Protein composition of purified 40S ribosomal subunits from Saccharomyces cerevisiae expressing wild-type Ltv1

Ltv1 is a ribosome assembly factor that binds the head of the nascent small (40S) ribosomal subunit and helps order the recruitment of head ribosomal proteins before it is released. Mature 40S subunits were purified from yeast lacking the chromosomal LTV1 gene and carrying wild-type Ltv1 on a plasmid. Ribosomes were pelleted through sucrose cushions, washed in high salt, split into subunits with puromycin and separated on sucrose gradients before trypsin digestion and spectral counting. This wild-type strain serves as the reference for a disease-associated Ltv1 point mutant.

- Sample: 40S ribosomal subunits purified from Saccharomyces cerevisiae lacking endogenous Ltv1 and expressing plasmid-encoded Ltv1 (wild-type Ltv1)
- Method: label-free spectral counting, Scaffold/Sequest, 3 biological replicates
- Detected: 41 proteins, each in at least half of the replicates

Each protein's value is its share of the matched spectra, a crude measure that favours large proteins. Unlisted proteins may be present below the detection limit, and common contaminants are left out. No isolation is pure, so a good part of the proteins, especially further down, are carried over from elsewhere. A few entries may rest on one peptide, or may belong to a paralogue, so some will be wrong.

gene	protein_id	description	amount (%)	usual_location
RPS3	P05750	Small ribosomal subunit protein uS3	6.2	cytoplasm
RPS7A	P26786	Small ribosomal subunit protein eS7A	6.1	cytoplasm and nucleus
RPS2	P25443	Small ribosomal subunit protein uS5	4.4	cytoplasm and nucleus
RPS18A	P0CX55	Small ribosomal subunit protein uS13A	4.3	cytoplasm
RPS15	Q01855	Small ribosomal subunit protein uS19	4.2	cytoplasm
RPS5	P26783	Small ribosomal subunit protein uS7	4.1	cytoplasm
RPS1B	P23248	Small ribosomal subunit protein eS1B	3.8	cytoplasm
RPS12	P48589	Small ribosomal subunit protein eS12	3.8	cytoplasm
RPS1A	P33442	Small ribosomal subunit protein eS1A	3.5	cytoplasm
RPS20	P38701	Small ribosomal subunit protein uS10	3.3	cytoplasm
RPS22A	P0C0W1	Small ribosomal subunit protein uS8A	3.3	cytoplasm
RPS0B	P46654	Small ribosomal subunit protein uS2B	3.3	cytoplasm
RPS0A	P32905	Small ribosomal subunit protein uS2A	3.3	cytoplasm
RPS7B	P48164	Small ribosomal subunit protein eS7B	3.2	cytoplasm and nucleus
RPS9B	P05755	Small ribosomal subunit protein uS4B	3.1	cytoplasm and nucleus
RPS19A	P07280	Small ribosomal subunit protein eS19A	3	cytoplasm
RPS8B	P0CX40	Small ribosomal subunit protein eS8B	3	cytoplasm
RPS6B	P0CX38	Small ribosomal subunit protein eS6B	2.8	cytoplasm and nucleus
RPS4A	P0CX35	Small ribosomal subunit protein eS4A	2.8	cytoplasm
RPS16B	P0CX52	Small ribosomal subunit protein uS9B	2.7	cytoplasm
RPS10A	Q08745	Small ribosomal subunit protein eS10A	2.5	cytoplasm
RPS10B	P46784	Small ribosomal subunit protein eS10B	2.5	cytoplasm
RPS17A	P02407	Small ribosomal subunit protein eS17A	2.2	cytoplasm
RPS14A	P06367	Small ribosomal subunit protein uS11A	2	cytoplasm and nucleus
RPS9A	O13516	Small ribosomal subunit protein uS4A	2	cytoplasm and nucleus
RPS23B	P0CX30	Small ribosomal subunit protein uS12B	1.7	cytoplasm
RPS21B	Q3E754	Small ribosomal subunit protein eS21B	1.6	cytoplasm
RPS31	P05759	Ubiquitin-ribosomal protein eS31 fusion protein	1.5	cytoplasm and nucleus
RPS24A	P0CX31	Small ribosomal subunit protein eS24A	1.4	cytoplasm
RPS13	P05756	Small ribosomal subunit protein uS15	1.3	cytoplasm
RPS11B	P0CX48	Small ribosomal subunit protein uS17B	1.2	cytoplasm
RPS21A	P0C0V8	Small ribosomal subunit protein eS21A	1.2	cytoplasm
RPS25B	P0C0T4	Small ribosomal subunit protein eS25B	1.1	cytoplasm
RPS28B	P0C0X0	Small ribosomal subunit protein eS28B	0.86	cytoplasm
RPS30B	P0CX34	Small ribosomal subunit protein eS30B	0.62	cytoplasm
RPS26A	P39938	Small ribosomal subunit protein eS26A	0.47	cytoplasm
RPS26B	P39939	Small ribosomal subunit protein eS26B	0.47	cytoplasm
RPS29B	P41058	Small ribosomal subunit protein uS14B	0.28	cytoplasm
RPS29A	P41057	Small ribosomal subunit protein uS14A	0.22	cytoplasm
RPS27A	P35997	Small ribosomal subunit protein eS27A	0.14	cytoplasm
RPS27B	P38711	Small ribosomal subunit protein eS27B	0.13	cytoplasm

Small-subunit ribosomal proteins dominate the list, with body, platform and head proteins all well represented. Values are each protein's share of all spectra in the sample, not absolute amounts. Many yeast ribosomal proteins exist as near-identical A and B paralogs, so the split of spectra between paralogs is uncertain. Very small proteins such as eS27, uS14 and eS26 give few tryptic peptides and rank low under spectral counting even though they are present at one copy per subunit.